Wwc1 Protein KIBRA in Mus musculus

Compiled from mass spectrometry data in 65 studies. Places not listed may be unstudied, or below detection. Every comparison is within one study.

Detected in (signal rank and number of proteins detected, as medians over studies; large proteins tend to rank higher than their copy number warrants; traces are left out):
  cortical astrocytes; rank 1500 of 6500 (1 study)
  urine; rank 880 of 2000 (1 study)
  podocytes; rank 2400 of 7400 (1 study)
  NSC-34 cells; rank 2600 of 6300 (1 study)
  thalamus; rank 3200 of 8800 (1 study)
  pancreatic cancer cells; rank 3000 of 7100 (1 study)
  striatum; rank 3400 of 7800 (3 studies, 3000 to 5000)
  muscle stem cells; rank 3400 of 6900 (1 study)
  N9 microglia; rank 3300 of 6300 (1 study)
  cortical GFP-negative cells; rank 2800 of 4700 (1 study)
  cortical neurons; rank 3500 of 6700 (2 studies, 3200 to 3800)
  astrocytes; rank 3600 of 6800 (2 studies, 3200 to 3900)
  hippocampus; rank 3800 of 7300 (5 studies, 2600 to 4300)
  hippocampal neurons; rank 4000 of 7300 (2 studies, 4000 to 4100)
  spinal cord neural stem cells; rank 3500 of 5400 (1 study)
  cerebral cortex; rank 3900 of 6600 (5 studies, 1100 to 4200)
  cortical neurons (Mus musculus with West Nile virus); rank 3400 of 4800 (1 study)
  posterior presomitic mesoderm; rank 4200 of 7400 (1 study)
  brain; rank 4000 of 6400 (12 studies, middle half 3800 to 4600)
  anterior presomitic mesoderm; rank 4400 of 7500 (1 study)
  embryonic stem cells; rank 4300 of 7000 (2 studies, 3900 to 4700)
  primary neurons; rank 5000 of 9200 (1 study)
  somites; rank 4600 of 7500 (1 study)
  kidney; rank 5100 of 9200 (2 studies, 5100 to 5200)
  liver; rank 4600 of 7400 (9 studies, middle half 4200 to 4800)
  lung; rank 4400 of 6800 (6 studies, 3400 to 5300)
  prefrontal cortex; rank 4300 of 6300 (2 studies)
  forebrain; rank 4900 of 7600 (1 study)

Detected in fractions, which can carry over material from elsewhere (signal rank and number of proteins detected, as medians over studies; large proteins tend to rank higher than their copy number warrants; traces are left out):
  pluripotent stem cells, chromatin; rank 1600 of 5600 (1 study)

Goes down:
  4 weeks vs 1 week of age — brain of C57BL/6J mice — 1.6x (n=9)

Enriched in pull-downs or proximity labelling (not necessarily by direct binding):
  astrocyte TurboID pull-down vs tdTomato control pull-down, both PBS-injected — streptavidin pull-downs of biotinylated proteins from cortex of adult mice with astrocyte-specific AAV expression — 5.5x (n=3)
  astrocyte TurboID pull-down vs tdTomato control pull-down, both LPS-injected — streptavidin pull-downs of biotinylated proteins from cortex of adult mice with astrocyte-specific AAV expression — 6.9x (n=3)
  Myc-BirA*-TRIM67 deltaRING pull-down vs Myc-BirA* alone — streptavidin pull-downs of biotinylated proteins from cultured mouse embryonic cortical neurons — 3.3x (n=2)
  PSD95 intrabody-TurboID vs control TurboID, wild-type mice, 1 month — biotinylated proteins captured from hippocampal CA1 pyramidal neurons of mice — 2.4x (n=4)
  PSD95 intrabody-TurboID vs control TurboID, AppNL-G-F mice, 1 month — biotinylated proteins captured from hippocampal CA1 pyramidal neurons of mice — 2.7x (n=4)
  PSD95 intrabody-TurboID vs control TurboID, wild-type mice, 6 months — biotinylated proteins captured from hippocampal CA1 pyramidal neurons of mice — 2.5x (n=4)
  Homer1 intrabody-TurboID vs control TurboID — biotinylated proteins captured from hippocampal CA1 pyramidal neurons of mice — 6.8x (n=4)
  3XFLAG-YAP pull-down vs 3XFLAG-Ruby pull-down — anti-FLAG pull-downs from conditionally immortalized mouse podocytes (hsMPs) expressing 3XFLAG-tagged protein — quantified only in YAP bait (n=5)

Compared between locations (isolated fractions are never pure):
  cerebellum vs frontal cortex — Mus musculus — 1.8x lower (n=8)
  kidney vs brain — Mus musculus — 1.5x lower (n=2)

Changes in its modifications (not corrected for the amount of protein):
  S438 phosphorylation (Q5SXA9): etoposide (0.5 µM, 4 h) vs untreated — mouse embryonic stem cells grown in SILAC medium — 2.1x lower (n=2)
  S523 phosphorylation (Q5SXA9): 4OHT induction of cRAF-ErT2 (2 h) vs non-induced, both with DMSO — Erk1-knockout, Erk2-null mouse embryonic stem cells expressing analogue-sensitive Erk2 Q103A and inducible cRAF-ErT2 — 1.7x higher (n=3)
  S523 phosphorylation (Q5SXA9): 1-NM-PP1 vs DMSO pretreatment, both with 4OHT induction — Erk1-knockout, Erk2-null mouse embryonic stem cells expressing analogue-sensitive Erk2 Q103A and inducible cRAF-ErT2 — 1.4x lower (n=3)
  S535 phosphorylation (Q5SXA9): pilocarpine-induced status epilepticus vs mock treatment, both 4 h after, diazepam given to both — hippocampus of adult male C57BL/6N mice — 1.4x higher (n=4)
  S939 phosphorylation (Q5SXA9): pilocarpine-induced status epilepticus vs mock treatment, both 4 h after, diazepam given to both — hippocampus of adult male C57BL/6N mice — 1.3x lower (n=4)
  S939 phosphorylation (Q5SXA9): Fgfr2 lacking exon 18 vs full-length Fgfr2 — mouse NMuMG mammary epithelial cells stably expressing the indicated construct — 1.8x lower (n=4)